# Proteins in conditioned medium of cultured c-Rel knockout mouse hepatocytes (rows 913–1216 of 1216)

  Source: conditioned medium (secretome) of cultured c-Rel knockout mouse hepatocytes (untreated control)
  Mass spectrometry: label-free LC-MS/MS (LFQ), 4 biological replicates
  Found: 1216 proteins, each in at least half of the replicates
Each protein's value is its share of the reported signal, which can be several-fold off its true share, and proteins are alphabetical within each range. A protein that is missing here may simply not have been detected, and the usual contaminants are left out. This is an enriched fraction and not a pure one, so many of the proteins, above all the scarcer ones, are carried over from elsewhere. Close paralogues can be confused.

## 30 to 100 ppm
Gene,Protein id,Description,Usual location
Aadat,Q9WVM8,"Kynurenine/alpha-aminoadipate aminotransferase, mitochondrial",mitochondrion
Abcf1,Q6P542,ATP-binding cassette sub-family F member 1,cytoplasm and nucleus
Acot2,Q9QYR9,"Acyl-coenzyme A thioesterase 2, mitochondrial",mitochondrion
Acot9,Q9R0X4,"Acyl-coenzyme A thioesterase 9, mitochondrial",mitochondrion
Adi1,Q99JT9,Acireductone dioxygenase,cytoplasm and nucleus
Adprh,P54923,ADP-ribosylhydrolase ARH1,
Alyref/Alyref2,O08583,THO complex subunit 4,nucleus and cytoplasm
Amacr,O09174,Alpha-methylacyl-CoA racemase,peroxisome and mitochondrion
Amy1/Amy2a5,P00687,Alpha-amylase 1,secreted
Ankfy1,Q810B6,Rabankyrin-5,cytoplasm and endosome membrane
App,P12023,Amyloid-beta precursor protein,cell membrane and membrane
Blvra,Q9CY64,Biliverdin reductase A,cytoplasm and cytosol
Bmp1,P98063,Bone morphogenetic protein 1,Golgi and secreted
Btf3l4,Q9CQH7,Transcription factor BTF3 homolog 4,
Capn2,O08529,Calpain-2 catalytic subunit,cytoplasm and cell membrane
Capns1,O88456,Calpain small subunit 1,cytoplasm and cell membrane
Cbs,Q91WT9,Cystathionine beta-synthase,cytoplasm and nucleus
Ccdc25,Q78PG9,Coiled-coil domain-containing protein 25,cell membrane and endomembrane system
Cd2ap,Q9JLQ0,CD2-associated protein,cytoplasm and cytoskeleton
Cdc42,P60766,Cell division control protein 42 homolog,cell membrane and midbody
Cdh2,P15116,Cadherin-2,cell membrane and sarcolemma
Chordc1,Q9D1P4,Cysteine and histidine-rich domain-containing protein 1,
Clybl,Q8R4N0,"Citramalyl-CoA lyase, mitochondrial",mitochondrion
Cops2,P61202,COP9 signalosome complex subunit 2,cytoplasm and nucleus
Cops5,O35864,COP9 signalosome complex subunit 5,cytoplasm and cytosol
Cpne3,Q8BT60,Copine-3,nucleus and cytoplasm
Csf1,P07141,Macrophage colony-stimulating factor 1,cell membrane and secreted
Csrp1,P97315,Cysteine and glycine-rich protein 1,nucleus
Ctsc,P97821,Dipeptidyl peptidase 1,lysosome
Cul3,Q9JLV5,Cullin-3,nucleus and Golgi
Cyb5r3,Q9DCN2,NADH-cytochrome b5 reductase 3,endoplasmic reticulum and mitochondrion
Dbnl,Q62418,Drebrin-like protein,cytoplasm and cytoskeleton
Dctn2,Q99KJ8,Dynactin subunit 2,cytoplasm and cytoskeleton
Ddx39a,Q8VDW0,ATP-dependent RNA helicase DDX39A,nucleus and cytoplasm
Dhrs4,Q99LB2,Dehydrogenase/reductase SDR family member 4,peroxisome
Dhx15,O35286,ATP-dependent RNA helicase DHX15,nucleus and nucleolus
Dnah8,Q91XQ0,Dynein axonemal heavy chain 8,cytoplasm and cytoskeleton
Dnaja1,P63037,DnaJ homolog subfamily A member 1,membrane and cytoplasm
Dpysl2,O08553,Dihydropyrimidinase-related protein 2,cytoplasm and cytosol
Dynlrb1,P62627,Dynein light chain roadblock-type 1,cytoplasm and cytoskeleton
Eif1/Eif1b,P48024,Eukaryotic translation initiation factor 1,cytoplasm
Eif3k,Q9DBZ5,Eukaryotic translation initiation factor 3 subunit K,nucleus and cytoplasm
Eif4a2,P10630,Eukaryotic initiation factor 4A-II,
Eppk1,Q8R0W0,Epiplakin,cytoplasm and cytoskeleton
Fahd1,Q8R0F8,"Oxaloacetate tautomerase FAHD1, mitochondrial",mitochondrion and cytoplasm
Fam107b,Q3TGF2,Protein FAM107B,
Fbl,P35550,rRNA 2'-O-methyltransferase fibrillarin,nucleus and nucleolus
Fblim1,Q71FD7,Filamin-binding LIM protein 1,cell junction and focal adhesion
Fbxo22,Q78JE5,F-box only protein 22,cytoplasm and myofibril
Fdx1,P46656,"Adrenodoxin, mitochondrial",mitochondrion
Fscn1,Q61553,Fascin,cytoplasm and cytosol
G3bp2,P97379,Ras GTPase-activating protein-binding protein 2,cytoplasm and stress granule
Gale,Q8R059,UDP-glucose 4-epimerase,
Gcat,O88986,"2-amino-3-ketobutyrate coenzyme A ligase, mitochondrial",mitochondrion and nucleus
Gk,Q64516,Glycerol kinase,mitochondrion and nucleus
Gnas,P63094,Guanine nucleotide-binding protein G(s) subunit alpha isoforms short,cell membrane
Gps1,Q99LD4,COP9 signalosome complex subunit 1,cytoplasm and nucleus
Grwd1,Q810D6,Glutamate-rich WD repeat-containing protein 1,nucleus and nucleolus
Gstm7,Q80W21,Glutathione S-transferase Mu 7,cytoplasm
Gvin1,Q80SU7,Interferon-induced very large GTPase 1,cytoplasm and cytosol
H1-0,P10922,Histone H1.0,nucleus and chromosome
Hadhb,Q99JY0,"Trifunctional enzyme subunit beta, mitochondrial",mitochondrion and endoplasmic reticulum
Hmgcl,P38060,"Hydroxymethylglutaryl-CoA lyase, mitochondrial",mitochondrion and peroxisome
Hspa4l,P48722,Heat shock 70 kDa protein 4L,cytoplasm and nucleus
Inhba,Q04998,Inhibin beta A chain,secreted
Inhca,Q9DBD0,Inhibitor of carbonic anhydrase,secreted
Khsrp,Q3U0V1,Far upstream element-binding protein 2,nucleus and cytoplasm
Kif5b,Q61768,Kinesin-1 heavy chain,cytoplasm and cytoskeleton
Kpna2,P52293,Importin subunit alpha-1,cytoplasm and nucleus
Lonp1,Q8CGK3,"Lon protease homolog, mitochondrial",mitochondrion
Lsm2,O35900,U6 snRNA-associated Sm-like protein LSm2,nucleus
Lypla2,Q9WTL7,Acyl-protein thioesterase 2,cytoplasm
Man2b1,O09159,Lysosomal alpha-mannosidase,lysosome
Metap2,O08663,Methionine aminopeptidase 2,cytoplasm
Mob1b/Mob1a,Q8BPB0,MOB kinase activator 1B,cytoplasm and nucleus
Mpi,Q924M7,Mannose-6-phosphate isomerase,cytoplasm
Myg1,Q9JK81,MYG1 exonuclease,nucleus and nucleoplasm
Myo18a,Q9JMH9,Unconventional myosin-XVIIIa,Golgi and cytoplasm
Naa15,Q80UM3,"N-alpha-acetyltransferase 15, NatA auxiliary subunit",cytoplasm and nucleus
Nae1,Q8VBW6,NEDD8-activating enzyme E1 regulatory subunit,cell membrane
Nap1l4,Q78ZA7,Nucleosome assembly protein 1-like 4,nucleus and cytoplasm
Nat2,P50295,Arylamine N-acetyltransferase 2,cytoplasm
Naxd,Q9CZ42,ATP-dependent (S)-NAD(P)H-hydrate dehydratase,mitochondrion
Nedd8,P29595,Ubiquitin-like protein NEDD8,nucleus
Nipsnap3b,Q9CQE1,Protein NipSnap homolog 3B,cytoplasm and cytosol
Nln,Q91YP2,"Neurolysin, mitochondrial",mitochondrion and cytoplasm
Nmi,O35309,N-myc-interactor,cytoplasm and nucleus
Nrdc,Q8BHG1,Nardilysin,mitochondrion and cell projection
Nucks1,Q80XU3,Nuclear ubiquitous casein and cyclin-dependent kinase substrate 1,nucleus and chromosome
Nudt21,Q9CQF3,Cleavage and polyadenylation specificity factor subunit 5,nucleus and cytoplasm
Nudt7,Q99P30,Peroxisomal coenzyme A diphosphatase NUDT7,peroxisome
Ostf1,Q62422,Osteoclast-stimulating factor 1,cytoplasm
Pafah1b3,Q61205,Platelet-activating factor acetylhydrolase IB subunit alpha1,cytoplasm
Pcbp2,Q61990,Poly(rC)-binding protein 2,nucleus and cytoplasm
Pcmt1,P23506,Protein-L-isoaspartate(D-aspartate) O-methyltransferase,cytoplasm and cytosol
Pcyt2,Q922E4,Ethanolamine-phosphate cytidylyltransferase,
Pdcd6,P12815,Programmed cell death protein 6,endoplasmic reticulum and cytoplasmic vesicle
Pea15,Q62048,Astrocytic phosphoprotein PEA-15,cytoplasm
Pgm2,Q7TSV4,Phosphopentomutase,cytoplasm and cytosol
Plec,Q9QXS1,Plectin,cytoplasm and cytoskeleton
Pof1b,Q8K4L4,Protein POF1B,cell junction and tight junction
Ppa2,Q91VM9,"Inorganic pyrophosphatase 2, mitochondrial",mitochondrion
Ppif,Q99KR7,"Peptidyl-prolyl cis-trans isomerase F, mitochondrial",mitochondrion
Ppil1,Q9D0W5,Peptidyl-prolyl cis-trans isomerase-like 1,nucleus
Ppp4c,P97470,Serine/threonine-protein phosphatase 4 catalytic subunit,cytoplasm and nucleus
Ppt1,O88531,Palmitoyl-protein thioesterase 1,lysosome and secreted
Psmd9,Q9CR00,26S proteasome non-ATPase regulatory subunit 9,
Ptprf,A2A8L5,Receptor-type tyrosine-protein phosphatase F,membrane
Pycr3,Q9DCC4,Pyrroline-5-carboxylate reductase 3,cytoplasm
Rbp1,Q00915,Retinol-binding protein 1,cytoplasm and lipid droplet
Rnase4,Q9JJH1,Ribonuclease 4,secreted
Rpl38,Q9JJI8,Large ribosomal subunit protein eL38,cytoplasm
Rtn3,Q9ES97,Reticulon-3,endoplasmic reticulum and Golgi
RTRAF,Q9CQE8,"RNA transcription, translation and transport factor protein",nucleus and cytoplasm
Scrn2,Q8VCA8,Secernin-2,
Sdhb,Q9CQA3,"Succinate dehydrogenase [ubiquinone] iron-sulfur subunit, mitochondrial",mitochondrion
Sec14l4,Q8R0F9,SEC14-like protein 4,
Sf3a1,Q8K4Z5,Splicing factor 3A subunit 1,nucleus
Sf3b3,Q921M3,Splicing factor 3B subunit 3,nucleus
Skic8,Q9ERF3,Superkiller complex protein 8,nucleus and cytoplasm
Smap,Q9R0P4,Small acidic protein,
Snrnp70,Q62376,U1 small nuclear ribonucleoprotein 70 kDa,nucleus and nucleoplasm
Sri,Q6P069,Sorcin,cytoplasm and sarcoplasmic reticulum membrane
Sult1d1,Q3UZZ6,Sulfotransferase 1 family member D1,cytoplasm
Sumo3,Q9Z172,Small ubiquitin-related modifier 3,cytoplasm and nucleus
Syn2,Q64332,Synapsin-2,synapse
Tbca,P48428,Tubulin-specific chaperone A,cytoplasm and cytoskeleton
Thnsl2,Q80W22,Threonine synthase-like 2,
Thop1,Q8C1A5,Thimet oligopeptidase,cytoplasm
Thumpd1,Q99J36,THUMP domain-containing protein 1,
Tra2a,Q6PFR5,Transformer-2 protein homolog alpha,nucleus
Tubal3,Q3UX10,Tubulin alpha chain-like 3,cytoplasm and cytoskeleton
Tufm,Q8BFR5,"Elongation factor Tu, mitochondrial",mitochondrion
Txn2,P97493,"Thioredoxin, mitochondrial",mitochondrion
Txndc12,Q9CQU0,Thioredoxin domain-containing protein 12,endoplasmic reticulum
Uba3,Q8C878,NEDD8-activating enzyme E1 catalytic subunit,
Ubqln1,Q8R317,Ubiquilin-1,nucleus and cytoplasm
Ufc1,Q9CR09,Ubiquitin-fold modifier-conjugating enzyme 1,
Umps,P13439,Uridine 5'-monophosphate synthase,
Urod,P70697,Uroporphyrinogen decarboxylase,cytoplasm and cytosol
Usp9x,P70398,Ubiquitin carboxyl-terminal hydrolase 9X,cytoplasm and cytosol
Vps26b,Q8C0E2,Vacuolar protein sorting-associated protein 26B,cytoplasm and membrane

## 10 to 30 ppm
Gene,Accession,Description,Usual location
Aacs,Q9D2R0,Acetoacetyl-CoA synthetase,cytoplasm and cytosol
Abhd11,Q8K4F5,sn-1-specific diacylglycerol lipase ABHD11,mitochondrion
Adprs,Q8CG72,ADP-ribosylhydrolase ARH3,nucleus and cytoplasm
Adrm1,Q9JKV1,Proteasomal ubiquitin receptor ADRM1,cytoplasm and nucleus
Adss1,P28650,Adenylosuccinate synthetase isozyme 1,cytoplasm and membrane
Agmat,A2AS89,"Guanidino acid hydrolase, mitochondrial",mitochondrion
Agrn,A2ASQ1,Agrin,synapse and cell membrane
Aimp2,Q8R010,Aminoacyl tRNA synthase complex-interacting multifunctional protein 2,cytoplasm and cytosol
Anxa11,P97384,Annexin A11,cytoplasm and melanosome
Anxa7,Q07076,Annexin A7,
Ap1b1,O35643,AP-1 complex subunit beta-1,cytoplasmic vesicle and clathrin-coated vesicle membrane
Ap1m1,P35585,AP-1 complex subunit mu-1,Golgi and cytoplasmic vesicle
Arpp19,P56212,cAMP-regulated phosphoprotein 19,cytoplasm
Bag3,Q9JLV1,BAG family molecular chaperone regulator 3,nucleus and cytoplasm
Bccip,Q9CWI3,BRCA2 and CDKN1A-interacting protein,nucleus and cytoplasm
C4b,P01029,Complement C4-B,secreted and cell surface
Cab39,Q06138,Calcium-binding protein 39,cytoplasm
Casp8,O89110,Caspase-8,cytoplasm and nucleus
Cbr3,Q8K354,Carbonyl reductase [NADPH] 3,cytoplasm
Cdk1,P11440,Cyclin-dependent kinase 1,nucleus and cytoplasm
Ces1c,P23953,Carboxylesterase 1C,endoplasmic reticulum
Ces2c,Q91WG0,Acylcarnitine hydrolase,microsome and endoplasmic reticulum
Cfdp1,O88271,Craniofacial development protein 1,chromosome and centromere
Chmp4b,Q9D8B3,Charged multivesicular body protein 4b,cytoplasm and cytosol
Ckb,Q04447,Creatine kinase B-type,cytoplasm and cytosol
Cluh,Q5SW19,Clustered mitochondria protein homolog,cytoplasm and cytoplasmic granule
Cnpy2,Q9QXT0,Protein canopy homolog 2,endoplasmic reticulum
Cops3,O88543,COP9 signalosome complex subunit 3,cytoplasm and nucleus
Cops8,Q8VBV7,COP9 signalosome complex subunit 8,cytoplasm and nucleus
Copz1,P61924,Coatomer subunit zeta-1,cytoplasm and Golgi
Cpe,Q00493,Carboxypeptidase E,cytoplasmic vesicle and secretory vesicle
Csde1,Q91W50,Cold shock domain-containing protein E1,cytoplasm and stress granule
Csnk2a1,Q60737,Casein kinase II subunit alpha,nucleus
Cyfip1/Cyfip2,Q7TMB8,Cytoplasmic FMR1-interacting protein 1,cytoplasm and perinuclear region
Cyp2d10,P24456,Cytochrome P450 2D10,endoplasmic reticulum and microsome membrane
Ddx19a,Q61655,ATP-dependent RNA helicase DDX19A,cytoplasm and nucleus
Dnaja2,Q9QYJ0,DnaJ homolog subfamily A member 2,membrane
Dync1i2,O88487,Cytoplasmic dynein 1 intermediate chain 2,cytoplasm and cytoskeleton
Edf1,Q9JMG1,Endothelial differentiation-related factor 1,cytoplasm and nucleus
Efhd2,Q9D8Y0,EF-hand domain-containing protein D2,membrane raft
Eif4a3,Q91VC3,Eukaryotic initiation factor 4A-III,nucleus and cytoplasm
F11r,O88792,Junctional adhesion molecule A,cell junction and tight junction
Fam136a,Q9CR98,Protein FAM136A,
Farsa,Q8C0C7,Phenylalanine--tRNA ligase alpha subunit,cytoplasm
Fhl2,O70433,Four and a half LIM domains protein 2,cytoplasm and nucleus
Flii,Q9JJ28,Protein flightless-1 homolog,nucleus and cytoplasm
FRRS1,Q8K385,Ferric-chelate reductase 1,membrane
Get3,O54984,ATPase GET3,cytoplasm and endoplasmic reticulum
Gmfb,Q9CQI3,Glia maturation factor beta,
Gns,Q8BFR4,N-acetylglucosamine-6-sulfatase,lysosome
Gpx4,O70325,Phospholipid hydroperoxide glutathione peroxidase GPX4,mitochondrion and cytoplasm
Grb2,Q60631,Growth factor receptor-bound protein 2,nucleus and cytoplasm
Grpel1,Q99LP6,"GrpE protein homolog 1, mitochondrial",mitochondrion
Gsdma/Gsdma2,Q9EST1,Gasdermin-A,cytoplasm and perinuclear region
Gspt1,Q8R050,Eukaryotic peptide chain release factor GTP-binding subunit ERF3A,
Gstk1,Q9DCM2,Glutathione S-transferase kappa 1,mitochondrion
Gstt3,Q99L20,Glutathione S-transferase theta-3,cytoplasm
Hdhd3,Q9CYW4,Haloacid dehalogenase-like hydrolase domain-containing protein 3,
Hnrnpa0,Q9CX86,Heterogeneous nuclear ribonucleoprotein A0,nucleus
Ifi35,Q9D8C4,Interferon-induced 35 kDa protein homolog,cytoplasm and nucleus
Igfbp4,P47879,Insulin-like growth factor-binding protein 4,secreted
Impdh2,P24547,Inosine-5'-monophosphate dehydrogenase 2,cytoplasm and nucleus
Ipo4,Q8VI75,Importin-4,cytoplasm and nucleus
Lars1,Q8BMJ2,"Leucine--tRNA ligase, cytoplasmic",cytoplasm
Ldhd,Q7TNG8,"Probable D-lactate dehydrogenase, mitochondrial",mitochondrion
Lpp,Q8BFW7,Lipoma-preferred partner homolog,nucleus and cytoplasm
Lrrc47,Q505F5,Leucine-rich repeat-containing protein 47,
Lsm3,P62311,U6 snRNA-associated Sm-like protein LSm3,nucleus
Lsm8,Q6ZWM4,U6 snRNA-associated Sm-like protein LSm8,nucleus
Luc7l2,Q7TNC4,Putative RNA-binding protein Luc7-like 2,nucleus and nucleoplasm
Lypla1,P97823,Acyl-protein thioesterase 1,cytoplasm and cell membrane
Macroh2a1,Q9QZQ8,Core histone macro-H2A.1,nucleus and chromosome
Manba,Q8K2I4,Beta-mannosidase,lysosome
Manf,Q9CXI5,Mesencephalic astrocyte-derived neurotrophic factor,secreted and endoplasmic reticulum
Mars1,Q68FL6,"Methionine--tRNA ligase, cytoplasmic",cytoplasm and cytosol
Mcm2,P97310,DNA replication licensing factor MCM2,nucleus and chromosome
Mcm6,P97311,DNA replication licensing factor MCM6,nucleus and chromosome
Nop56,Q9D6Z1,Nucleolar protein 56,nucleus and nucleolus
Nudt2,P56380,Bis(5'-nucleosyl)-tetraphosphatase [asymmetrical],
Pabpn1,Q8CCS6,Polyadenylate-binding protein 2,cytoplasm and nucleus
Paics,Q9DCL9,Bifunctional phosphoribosylaminoimidazole carboxylase/phosphoribosylaminoimidazole succinocarboxamide synthetase,
Pak2,Q8CIN4,Serine/threonine-protein kinase PAK 2,cytoplasm and nucleus
Palld,Q9ET54,Palladin,cytoplasm and cytoskeleton
Papss2,O88428,Bifunctional 3'-phosphoadenosine 5'-phosphosulfate synthase 2,
Pdia5,Q921X9,Protein disulfide-isomerase A5,endoplasmic reticulum
Pdzk1,Q9JIL4,Na(+)/H(+) exchange regulatory cofactor NHE-RF3,membrane and cell membrane
Pfas,Q5SUR0,Phosphoribosylformylglycinamidine synthase,cytoplasm
Pgm3,Q9CYR6,Phosphoacetylglucosamine mutase,
Pitpnb,P53811,Phosphatidylinositol transfer protein beta isoform,Golgi and endoplasmic reticulum
Plp1,P60202,Myelin proteolipid protein,cell membrane and myelin membrane
Pmm2,Q9Z2M7,Phosphomannomutase 2,cytoplasm
Ppih,Q9D868,Peptidyl-prolyl cis-trans isomerase H,nucleus and cytoplasm
Ppp1cb,P62141,Serine/threonine-protein phosphatase PP1-beta catalytic subunit,cytoplasm and nucleus
Psap,Q61207,Prosaposin,secreted and lysosome
Psmb10,O35955,Proteasome subunit beta type-10,cytoplasm and nucleus
Psmb9,P28076,Proteasome subunit beta type-9,cytoplasm and nucleus
Ptgr2,Q8VDQ1,Prostaglandin reductase 2,cytoplasm
Ptpn11,P35235,Tyrosine-protein phosphatase non-receptor type 11,cytoplasm
Puf60,Q3UEB3,Poly(U)-binding-splicing factor PUF60,nucleus
Rab14,Q91V41,Ras-related protein Rab-14,recycling endosome and early endosome membrane
Rab2a,P53994,Ras-related protein Rab-2A,endoplasmic reticulum and melanosome
Ranbp3,Q9CT10,Ran-binding protein 3,cytoplasm and nucleus
Rbmx/Rbmxl1,Q9WV02,"RNA-binding motif protein, X chromosome",nucleus
Rbx1,P62878,E3 ubiquitin-protein ligase RBX1,cytoplasm and nucleus
Rcc1,Q8VE37,Regulator of chromosome condensation,nucleus and chromosome
Rnmt,Q9D0L8,mRNA cap guanine-N(7) methyltransferase,nucleus
Rrbp1,Q99PL5,Ribosome-binding protein 1,endoplasmic reticulum
Saa2,P05367,Serum amyloid A-2 protein,secreted
Septin10,Q8C650,Septin-10,cytoplasm and cytoskeleton
Serpina3k/Serpina3m,P07759,Serine protease inhibitor A3K,secreted
Shpk,Q9D5J6,Sedoheptulokinase,cytoplasm
Smyd5,Q3TYX3,Protein-lysine N-trimethyltransferase SMYD5,cytoplasm
Snx2,Q9CWK8,Sorting nexin-2,early endosome membrane and cell projection
Spp2,Q8K1I3,Secreted phosphoprotein 24,secreted
Stat3,P42227,Signal transducer and activator of transcription 3,cytoplasm and nucleus
Sumo1,P63166,Small ubiquitin-related modifier 1,nucleus and cytoplasm
Tbcb,Q9D1E6,Tubulin-folding cofactor B,cytoplasm and cytoskeleton
Tcea1,P10711,Transcription elongation factor A protein 1,nucleus
Tes,P47226,Testin,cytoplasm and cell junction
Tjp2,Q9Z0U1,Tight junction protein 2,cell junction and adherens junction
Tmed10,Q9D1D4,Transmembrane emp24 domain-containing protein 10,endoplasmic reticulum and Golgi
Tmod3,Q9JHJ0,Tropomodulin-3,cytoplasm and cytoskeleton
Trnt1,Q8K1J6,"CCA tRNA nucleotidyltransferase 1, mitochondrial",mitochondrion and cytoplasm
Uap1l1,Q3TW96,UDP-N-acetylhexosamine pyrophosphorylase-like protein 1,
Uchl5,Q9WUP7,Ubiquitin carboxyl-terminal hydrolase isozyme L5,cytoplasm and nucleus
Uso1,Q9Z1Z0,General vesicular transport factor p115,cytoplasm and cytosol
Vbp1,P61759,Prefoldin subunit 3,cytoplasm and nucleus
Vdac1,Q60932,Non-selective voltage-gated ion channel VDAC1,mitochondrion and cell membrane
Wars1,P32921,"Tryptophan--tRNA ligase, cytoplasmic",cytoplasm
Wdr77,Q99J09,Methylosome protein WDR77,nucleus and cytoplasm
Yars1,Q91WQ3,"Tyrosine--tRNA ligase, cytoplasmic",cytoplasm and nucleus
Zbtb8os,Q505B7,Protein archease,
Zpr1,Q62384,Zinc finger protein ZPR1,nucleus and cytoplasm
Zranb2,Q9R020,Zinc finger Ran-binding domain-containing protein 2,nucleus

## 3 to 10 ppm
Symbol,Accession,Name,Usual location
Atp6ap2,Q9CYN9,Renin receptor,endoplasmic reticulum and lysosome
Bag6,Q9Z1R2,Large proline-rich protein BAG6,cytoplasm and cytosol
Bola2,Q8BGS2,BolA-like protein 2,cytoplasm and nucleus
C2,P21180,Complement C2,secreted and cell surface
Ctla2a,P12399,Protein CTLA-2-alpha,secreted
Denr,Q9CQJ6,Density-regulated protein,cytoplasm
Dtd2,Q8BHA3,D-aminoacyl-tRNA deacylase 2,cytoplasm
Enoph1,Q8BGB7,Enolase-phosphatase E1,cytoplasm and nucleus
Exosc6,Q8BTW3,Exosome complex component MTR3,cytoplasm and nucleus
Fbxo6,Q9QZN4,F-box only protein 6,cytoplasm
Fuom,Q8R2K1,Fucose mutarotase,
Gls2,Q571F8,"Glutaminase liver isoform, mitochondrial",mitochondrion
Gstm5,P48774,Glutathione S-transferase Mu 5,cytoplasm
Huwe1,Q7TMY8,E3 ubiquitin-protein ligase HUWE1,cytoplasm and nucleus
Lrrc59,Q922Q8,Leucine-rich repeat-containing protein 59,microsome membrane and endoplasmic reticulum
Mcee,Q9D1I5,"Methylmalonyl-CoA epimerase, mitochondrial",mitochondrion
Plbd2,Q3TCN2,Putative phospholipase B-like 2,lysosome
Ppp1r12a,Q9DBR7,Protein phosphatase 1 regulatory subunit 12A,cytoplasm and cytoskeleton
Ppp1r2,Q9DCL8,Protein phosphatase inhibitor 2,
Sf3a2,Q62203,Splicing factor 3A subunit 2,nucleus
Thyn1,Q91YJ3,Thymocyte nuclear protein 1,nucleus
Tsku,Q8CBR6,Tsukushi,secreted
Ube2h,P62257,Ubiquitin-conjugating enzyme E2 H,
Ublcp1,Q8BGR9,Ubiquitin-like domain-containing CTD phosphatase 1,nucleus
Usp7,Q6A4J8,Ubiquitin carboxyl-terminal hydrolase 7,nucleus and cytoplasm
Vps4b,P46467,Vacuolar protein sorting-associated protein 4B,late endosome membrane
Wdr82,Q8BFQ4,WD repeat-containing protein 82,nucleus and chromosome
Ykt6,Q9CQW1,Synaptobrevin homolog YKT6,cytoplasm and cytosol